Sus scrofa DPYSL5 (Dihydropyrimidinase-related protein 5)

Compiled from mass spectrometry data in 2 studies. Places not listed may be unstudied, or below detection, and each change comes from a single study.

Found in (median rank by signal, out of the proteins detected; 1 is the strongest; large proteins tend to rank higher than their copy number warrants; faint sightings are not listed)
caudate nucleus [rank 160 of 5100 (1 study)]
cerebral cortex [rank 280 of 4600 (1 study)]
pituitary gland [rank 2400 of 6400 (1 study)]